**PPP2CA, Serine/threonine-protein phosphatase 2A catalytic subunit alpha isoform in Bos taurus [P67774]**

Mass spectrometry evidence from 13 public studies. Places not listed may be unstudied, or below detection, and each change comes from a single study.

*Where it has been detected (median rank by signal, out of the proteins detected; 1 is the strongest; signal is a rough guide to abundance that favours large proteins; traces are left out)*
  myoblasts [#290 of 4800 (1 study)]
  corpus luteum [#300 of 1700 (1 study)]
  granulosa cells [#600 of 4100 (1 study)]
  oocytes [#280 of 840 (1 study)]
  vitreous humor [#360 of 1200 (1 study)]
  cerebral cortex [#440 of 1200 (1 study)]
  cumulus cells [#740 of 2100 (1 study)]
  embryo [#940 of 1700 (1 study)]
  blastocyst [#1100 of 2300 (1 study)]
  anterior pituitary [#1500 of 3800 (1 study)]
  MDBK cells [#2000 of 3100 (1 study)]
  MDBK cells (Bos taurus with Caprine alphaherpesvirus 1) [#2000 of 3100 (1 study)]

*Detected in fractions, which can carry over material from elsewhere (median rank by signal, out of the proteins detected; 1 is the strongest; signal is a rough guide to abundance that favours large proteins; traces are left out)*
  rod outer segments, membranes [#650 of 2900 (1 study)]

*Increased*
  heat inactivation after EV depletion vs no heat inactivation — small extracellular vesicles isolated by ultracentrifugation from foetal bovine serum — 1.5x (n=3)
  heat inactivation after EV depletion vs heat inactivation before EV depletion — small extracellular vesicles isolated by ultracentrifugation from foetal bovine serum — 1.9x (n=3)